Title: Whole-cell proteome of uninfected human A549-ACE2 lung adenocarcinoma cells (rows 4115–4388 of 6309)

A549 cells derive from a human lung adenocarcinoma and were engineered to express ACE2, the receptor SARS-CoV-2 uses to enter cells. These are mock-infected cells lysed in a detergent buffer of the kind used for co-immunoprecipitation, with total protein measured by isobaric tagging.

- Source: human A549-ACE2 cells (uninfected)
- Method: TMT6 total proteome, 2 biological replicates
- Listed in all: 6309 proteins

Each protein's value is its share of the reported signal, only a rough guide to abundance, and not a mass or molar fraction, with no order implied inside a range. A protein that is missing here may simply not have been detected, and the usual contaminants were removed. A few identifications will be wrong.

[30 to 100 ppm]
gene,accession,name
A0A1W2PRV5,A0A1W2PRV5,Survival motor neuron protein
ABCB8,Q9NUT2,Mitochondrial potassium channel ATP-binding subunit
ABHD10,Q9NUJ1,"Palmitoyl-protein thioesterase ABHD10, mitochondrial"
ABT1,Q9ULW3,Activator of basal transcription 1
ACAD11,D6RDI8,Acyl-CoA dehydrogenase family member 11
ACADS,P16219,"Short-chain specific acyl-CoA dehydrogenase, mitochondrial"
ACBD6,A0A2R8Y544,Acyl-CoA-binding domain-containing protein 6
ACP2,A0A5F9ZHR7,Lysosomal acid phosphatase
ACSM3,H3BSM0,"Acyl-coenzyme A synthetase ACSM3, mitochondrial"
ACTR8,Q9H981,Actin-related protein 8
AHCYL2,Q96HN2,Adenosylhomocysteinase 3
AKAP10,E7EMD6,"A-kinase anchor protein 10, mitochondrial"
ALG1,K7EID2,Chitobiosyldiphosphodolichol beta-mannosyltransferase
AMIGO2,Q86SJ2,Amphoterin-induced protein 2
AMZ2,J3KRD0,Archaemetzincin-2
ANKRD52,Q8NB46,Serine/threonine-protein phosphatase 6 regulatory ankyrin repeat subunit C
APOBEC3B,B0QYD3,DNA dC->dU-editing enzyme APOBEC-3B
ARAF,P10398,Serine/threonine-protein kinase A-Raf
ARAP1,E7EU13,"Arf-GAP with Rho-GAP domain, ANK repeat and PH domain-containing protein 1"
ARL8A,Q96BM9,ADP-ribosylation factor-like protein 8A
ARNT,P27540,Aryl hydrocarbon receptor nuclear translocator
ASCC2,Q9H1I8,Activating signal cointegrator 1 complex subunit 2
ASDURF,L0R819,ASNSD1 upstream open reading frame protein
ASMTL,O95671,Probable bifunctional dTTP/UTP pyrophosphatase/methyltransferase protein
ATF2,B8ZZU6,Cyclic AMP-dependent transcription factor ATF-2
ATP2B2,A0A2R8Y4R4,Plasma membrane calcium-transporting ATPase 2
B3GLCT,Q6Y288,"Beta-1,3-glucosyltransferase"
BAAT,Q14032,Bile acid-CoA:amino acid N-acyltransferase
BANP,Q8N9N5,Protein BANP
BCAR1,P56945,Breast cancer anti-estrogen resistance protein 1
BCAS3,Q9H6U6,BCAS3 microtubule associated cell migration factor
BCAT1,P54687,"Branched-chain-amino-acid aminotransferase, cytosolic"
BCL2L1,A0A7I2V597,Bcl-2-like protein 1
BRPF1,A0A5F9ZH11,Peregrin
C11orf68,Q9H3H3,UPF0696 protein C11orf68
CA9,Q16790,Carbonic anhydrase 9
CARNMT1,Q8N4J0,Carnosine N-methyltransferase
CBX1,J3KS05,Chromobox protein homolog 1
CCDC134,Q9H6E4,Coiled-coil domain-containing protein 134
CCDC18,E9PFB9,Coiled-coil domain-containing protein 18
CCDC186,Q7Z3E2,Coiled-coil domain-containing protein 186
CCDC90B,Q9GZT6,"Coiled-coil domain-containing protein 90B, mitochondrial"
CD38,P28907,ADP-ribosyl cyclase/cyclic ADP-ribose hydrolase 1
CDK6,Q00534,Cyclin-dependent kinase 6
CENPS,Q8N2Z9,Centromere protein S
CEP41,A0A6Q8PF12,Centrosomal protein of 41 kDa
CEP85,Q6P2H3,Centrosomal protein of 85 kDa
CES1,P23141,Liver carboxylesterase 1
CHAC2,Q8WUX2,Glutathione-specific gamma-glutamylcyclotransferase 2
CHEK2,O96017,Serine/threonine-protein kinase Chk2
CIAO3,Q9H6Q4,Cytosolic iron-sulfur assembly component 3
CISD1,Q9NZ45,CDGSH iron-sulfur domain-containing protein 1
CLYBL,Q8N0X4,"Citramalyl-CoA lyase, mitochondrial"
CMTM3,Q96MX0,CKLF-like MARVEL transmembrane domain-containing protein 3
CMTM4,Q8IZR5,CKLF-like MARVEL transmembrane domain-containing protein 4
COMMD10,D6RJ90,"COMM domain containing 10, isoform CRA_b"
COMMD2,Q86X83,COMM domain-containing protein 2
COQ6,Q9Y2Z9,"Ubiquinone biosynthesis monooxygenase COQ6, mitochondrial"
COX6B1,A0A494C160,Cytochrome c oxidase subunit 6B1
CSNK2B,A0A7I2YQ78,Casein kinase II subunit beta
CZIB,Q9NWV4,CXXC motif containing zinc binding protein
DHX32,Q7L7V1,Putative pre-mRNA-splicing factor ATP-dependent RNA helicase DHX32
DNAH5,Q8TE73,Dynein axonemal heavy chain 5
DOCK9,Q9BZ29,Dedicator of cytokinesis protein 9
DPH2,Q9BQC3,2-(3-amino-3-carboxypropyl)histidine synthase subunit 2
DPP8,Q6V1X1,Dipeptidyl peptidase 8
DR1,Q01658,Protein Dr1
DTX2,E7ET89,E3 ubiquitin-protein ligase
DVL2,I3L2N2,Segment polarity protein dishevelled homolog DVL-2
ECD,O95905,Protein ecdysoneless homolog
EIPR1,A8MUM1,EARP and GARP complex-interacting protein 1
ELP5,I3L1Q3,Elongator complex protein 5
EMSY,E9PMC9,BRCA2-interacting transcriptional repressor EMSY
EPB41L5,Q9HCM4,Band 4.1-like protein 5
EPCAM,B5MCA4,Epithelial cell adhesion molecule
ERCC4,Q92889,DNA repair endonuclease XPF
EXOG,Q9Y2C4,"Nuclease EXOG, mitochondrial"
FAM120B,F5GY05,Constitutive coactivator of peroxisome proliferator-activated receptor gamma
FAM32A,Q9Y421,Protein FAM32A
FAM83D,A0A087WXK8,Chromosome 20 open reading frame 129
FAM83G,A6ND36,Protein FAM83G
FAM83H,A0A494C1T9,Protein FAM83H
FAS,P25445,Tumor necrosis factor receptor superfamily member 6
FBH1,F6UZG9,DNA helicase
FGFR4,P22455,Fibroblast growth factor receptor 4
FIBP,O43427,Acidic fibroblast growth factor intracellular-binding protein
FKBP2,A0A494C1N0,Peptidylprolyl isomerase
FRA10AC1,Q70Z53,Protein FRA10AC1
FRK,P42685,Tyrosine-protein kinase FRK
FTSJ1,Q9UET6,tRNA (cytidine(32)/guanosine(34)-2'-O)-methyltransferase
GNAQ,P50148,Guanine nucleotide-binding protein G(q) subunit alpha
GOLPH3L,Q5T5I6,Golgi phosphoprotein 3-like
GPR107,Q5VW38,Protein GPR107
GSE1,Q14687,Genetic suppressor element 1
GSK3B,P49841,Glycogen synthase kinase-3 beta
GSTM3,P21266,Glutathione S-transferase Mu 3
H2AX,P16104,Histone H2AX
HAUS5,O94927,HAUS augmin-like complex subunit 5
HDAC4,A0A7I2SVS4,Histone deacetylase 4
HDDC3,H0YNP9,"Guanosine-3',5'-bis(diphosphate) 3'-pyrophosphohydrolase MESH1"
HEXIM2,Q96MH2,Protein HEXIM2
HGSNAT,Q68CP4,Heparan-alpha-glucosaminide N-acetyltransferase
HIRA,P54198,Protein HIRA
HMGA1,P17096,High mobility group protein HMG-I/HMG-Y
HS2ST1,Q7LGA3,Heparan sulfate 2-O-sulfotransferase 1
IFT122,Q9HBG6,Intraflagellar transport protein 122 homolog
IGFBP3,A6XND0,Insulin-like growth factor-binding protein 3
INPP1,P49441,Inositol polyphosphate 1-phosphatase
INTS10,Q9NVR2,Integrator complex subunit 10
IPO11,Q9UI26,Importin-11
IRF2BPL,Q9H1B7,Probable E3 ubiquitin-protein ligase IRF2BPL
ISG20L2,Q9H9L3,Interferon-stimulated 20 kDa exonuclease-like 2
JMJD1C,A0A1W2PNZ9,Probable JmjC domain-containing histone demethylation protein 2C
KATNAL1,Q9BW62,Katanin p60 ATPase-containing subunit A-like 1
KATNB1,Q9BVA0,Katanin p80 WD40 repeat-containing subunit B1
KCTD1,A0A2U3U043,BTB/POZ domain-containing protein KCTD1
LDLR,J3KMZ9,Low-density lipoprotein receptor
LENG8,A0A087WUE4,Leukocyte receptor cluster member 8
LIN9,C9J5J4,Protein lin-9 homolog
LNPK,Q9C0E8,Endoplasmic reticulum junction formation protein lunapark
LSM14B,Q9BX40,Protein LSM14 homolog B
MALSU1,Q96EH3,Mitochondrial assembly of ribosomal large subunit protein 1
MAPK9,P45984,Mitogen-activated protein kinase 9
MAVS,Q7Z434,Mitochondrial antiviral-signaling protein
MBD3,O95983,Methyl-CpG-binding domain protein 3
MCUR1,Q96AQ8,Mitochondrial calcium uniporter regulator 1
ME3,E9PMB9,Malic enzyme
MEAK7,Q6P9B6,MTOR-associated protein MEAK7
MED13L,A0A3B3IRX3,Mediator of RNA polymerase II transcription subunit 13
MED24,A0A0B4J1W0,Mediator complex subunit 24
MED4,Q9NPJ6,Mediator of RNA polymerase II transcription subunit 4
MFSD10,Q14728,Major facilitator superfamily domain-containing protein 10
MGST1,P10620,Microsomal glutathione S-transferase 1
MGST3,O14880,"Glutathione S-transferase 3, mitochondrial"
MIOS,Q9NXC5,GATOR2 complex protein MIOS
MLLT1,Q03111,Protein ENL
MLLT3,P42568,Protein AF-9
MOB2,A0A087WVS8,MOB kinase activator 2
MORF4L1,B3KTM8,Mortality factor 4-like protein 1
MPG,P29372,DNA-3-methyladenine glycosylase
MRGBP,Q9NV56,MRG/MORF4L-binding protein
MRM2,Q9UI43,"rRNA methyltransferase 2, mitochondrial"
MRPL35,Q9NZE8,Large ribosomal subunit protein bL35m
MTCH1,Q9NZJ7,Mitochondrial carrier homolog 1
MTFR1,H0YBZ4,Mitochondrial fission regulator 1
MTG1,E7EVK2,Mitochondrial GTPase 1
MTMR1,F8WA39,"Phosphatidylinositol-3,5-bisphosphate 3-phosphatase"
MTMR10,Q9NXD2,Myotubularin-related protein 10
MTPN,P58546,Myotrophin
MTRR,Q9UBK8,Methionine synthase reductase
MUL1,Q969V5,Mitochondrial ubiquitin ligase activator of NFKB 1
NAA30,Q147X3,N-alpha-acetyltransferase 30
NCAPG2,Q86XI2,Condensin-2 complex subunit G2
NCOA6,Q14686,Nuclear receptor coactivator 6
NDUFA2,O43678,NADH dehydrogenase [ubiquinone] 1 alpha subcomplex subunit 2
NHP2,Q9NX24,H/ACA ribonucleoprotein complex subunit 2
NR0B1,P51843,Nuclear receptor subfamily 0 group B member 1
NSMCE2,E5RFJ1,E3 SUMO-protein ligase NSE2
NT5C3B,Q969T7,7-methylguanosine phosphate-specific 5'-nucleotidase
NUFIP1,Q9UHK0,FMR1-interacting protein NUFIP1
OTUD4,Q01804,OTU domain-containing protein 4
P3H3,Q8IVL6,Prolyl 3-hydroxylase 3
PAPOLG,Q9BWT3,Poly(A) polymerase gamma
PARL,Q9H300,"Presenilin-associated rhomboid-like protein, mitochondrial"
PARP2,G3V167,Poly [ADP-ribose] polymerase
PDCD2,F5H4V9,Programmed cell death protein 2
PDE4DIP,A0A075B749,Myomegalin
PDE8A,O60658,"High affinity cAMP-specific and IBMX-insensitive 3',5'-cyclic phosphodiesterase 8A"
PEX11B,O96011,Peroxisomal membrane protein 11B
PHF5A,Q7RTV0,PHD finger-like domain-containing protein 5A
PIGO,Q8TEQ8,"GPI ethanolamine phosphate transferase 3, catalytic subunit"
PIH1D1,Q9NWS0,PIH1 domain-containing protein 1
PIK3R1,P27986,Phosphatidylinositol 3-kinase regulatory subunit alpha
PKP2,Q99959,Plakophilin-2
PLCB4,Q15147,"1-phosphatidylinositol 4,5-bisphosphate phosphodiesterase beta-4"
PLEKHA1,Q9HB21,Pleckstrin homology domain-containing family A member 1
POLR3D,P05423,DNA-directed RNA polymerase III subunit RPC4
POLR3E,A0A0C4DH01,DNA-directed RNA polymerase III subunit RPC5
PPIC,P45877,Peptidyl-prolyl cis-trans isomerase C
PPP2R5A,Q15172,Serine/threonine-protein phosphatase 2A 56 kDa regulatory subunit alpha isoform
PRAG1,Q86YV5,Inactive tyrosine-protein kinase PRAG1
PREPL,Q4J6C6,Prolyl endopeptidase-like
PRPSAP1,Q14558,Phosphoribosyl pyrophosphate synthase-associated protein 1
RAD51AP1,Q96B01,RAD51-associated protein 1
RAP1B,E7ESV4,Ras-related protein Rap-1b
RAP2B,P61225,Ras-related protein Rap-2b
RBM42,Q9BTD8,RNA-binding protein 42
RCC1L,Q96I51,RCC1-like G exchanging factor-like protein
RCCD1,A6NED2,RCC1 domain-containing protein 1
REL,Q04864,Proto-oncogene c-Rel
RELL1,Q8IUW5,RELT-like protein 1
RIPK1,Q13546,Receptor-interacting serine/threonine-protein kinase 1
RLIM,Q9NVW2,E3 ubiquitin-protein ligase RLIM
RMC1,A0A087WZD4,Regulator of MON1-CCZ1 complex
RNF167,Q9H6Y7,E3 ubiquitin-protein ligase RNF167
RNF25,Q96BH1,E3 ubiquitin-protein ligase RNF25
RPP40,O75818,Ribonuclease P protein subunit p40
RPUSD3,Q6P087,Mitochondrial mRNA pseudouridine synthase RPUSD3
SAAL1,E9PRZ1,Protein SAAL1
SAMD1,Q6SPF0,Sterile alpha motif domain-containing protein 1
SAP130,A0A2R8YDB8,Histone deacetylase complex subunit SAP130
SDF2L1,Q9HCN8,Stromal cell-derived factor 2-like protein 1
SFT2D3,Q587I9,Vesicle transport protein SFT2C
SLC12A4,Q9UP95,Solute carrier family 12 member 4
SLC25A22,A0A0D9SEI9,Mitochondrial glutamate carrier 1
SLC25A32,Q9H2D1,Solute carrier family 25 member 32
SLC25A6,P12236,ADP/ATP translocase 3
SLC30A7,Q8NEW0,Zinc transporter 7
SLC35A1,P78382,CMP-sialic acid transporter
SLC6A6,A0A087WY96,Transporter
SMAD2,Q15796,Mothers against decapentaplegic homolog 2
SMC1B,Q8NDV3,Structural maintenance of chromosomes protein 1B
SMYD2,Q9NRG4,N-lysine methyltransferase SMYD2
SMYD4,Q8IYR2,Protein-lysine N-methyltransferase SMYD4
SNIP1,Q8TAD8,Smad nuclear-interacting protein 1
SOAT1,P35610,Sterol O-acyltransferase 1
SP100,P23497,Nuclear autoantigen Sp-100
SPCS1,A0A5F9YFS9,Microsomal signal peptidase 12 kDa subunit
SPIN1,Q9Y657,Spindlin-1
SPTBN2,O15020,"Spectrin beta chain, non-erythrocytic 2"
SQSTM1,Q13501,Sequestosome-1
SRP19,A0A087WYR0,Signal recognition particle 19 kDa protein
STAMBPL1,Q96FJ0,AMSH-like protease
STBD1,O95210,Starch-binding domain-containing protein 1
STEAP3,Q658P3,Metalloreductase STEAP3
STIM2,A0A1X7SBY3,Stromal interaction molecule 2
SURF1,Q15526,Surfeit locus protein 1
TAF6L,Q9Y6J9,TAF6-like RNA polymerase II p300/CBP-associated factor-associated factor 65 kDa subunit 6L
TAOK2,Q9UL54,Serine/threonine-protein kinase TAO2
TBC1D24,A0A2R8Y518,TBC1 domain family member 24
TBL1XR1,A0A0D9SF63,F-box-like/WD repeat-containing protein TBL1XR1
TCF12,Q99081,Transcription factor 12
TENM3,Q9P273,Teneurin-3
TGIF1,F8VUY0,Homeobox protein TGIF1
THADA,Q6YHU6,tRNA (32-2'-O)-methyltransferase regulator THADA
TIMM29,Q9BSF4,Mitochondrial import inner membrane translocase subunit Tim29
TJP3,O95049,Tight junction protein ZO-3
TLK2,Q86UE8,Serine/threonine-protein kinase tousled-like 2
TMEM115,Q12893,Transmembrane protein 115
TMEM181,Q9P2C4,Transmembrane protein 181
TMEM237,A0A087WWU1,Transmembrane protein 237
TMEM97,Q5BJF2,Sigma intracellular receptor 2
TPCN1,B7Z3R2,Two pore calcium channel protein 1
TRAPPC2L,A0A0B4J294,Trafficking protein particle complex subunit 2-like protein
TRAPPC9,Q96Q05,Trafficking protein particle complex subunit 9
TRIM65,Q6PJ69,E3 ubiquitin-protein ligase TRIM65
TRMT61A,Q96FX7,tRNA (adenine(58)-N(1))-methyltransferase catalytic subunit TRMT61A
TSC2,A0A2R8Y5F1,Tuberin
TSEN2,Q8NCE0,tRNA-splicing endonuclease subunit Sen2
TSPAN15,O95858,Tetraspanin-15
TSPAN3,H0YKJ9,Tetraspanin-3
TTK,P33981,Dual specificity protein kinase TTK
TUT4,Q5TAX3,Terminal uridylyltransferase 4
UBE2E1,C9J2P0,Ubiquitin-conjugating enzyme E2 E1
UBE2H,P62256,Ubiquitin-conjugating enzyme E2 H
UBE2Q1,Q7Z7E8,Ubiquitin-conjugating enzyme E2 Q1
UFC1,Q9Y3C8,Ubiquitin-fold modifier-conjugating enzyme 1
USP13,Q92995,Ubiquitin carboxyl-terminal hydrolase 13
USP34,Q70CQ2,Ubiquitin carboxyl-terminal hydrolase 34
USP40,A0A7I2YQ75,Ubiquitin carboxyl-terminal hydrolase 40
UVRAG,E9PR71,UV radiation resistance-associated gene protein
VARS2,A0A0A0MTG1,Valyl-tRNA synthetase
VAV2,P52735,Guanine nucleotide exchange factor VAV2
VEZT,F8W8C2,Vezatin
VPS52,Q8N1B4,Vacuolar protein sorting-associated protein 52 homolog
WAPL,Q7Z5K2,Wings apart-like protein homolog
WDR89,Q96FK6,WD repeat-containing protein 89
WDR91,A4D1P6,WD repeat-containing protein 91
WRN,Q14191,Bifunctional 3'-5' exonuclease/ATP-dependent helicase WRN
WRNIP1,Q96S55,ATPase WRNIP1
YIF1A,A6NGW1,Protein YIF1A
ZNF185,H0Y704,Zinc finger protein 185
ZNF512,G3XAG1,Zinc finger protein 512
ZNF512B,Q96KM6,Zinc finger protein 512B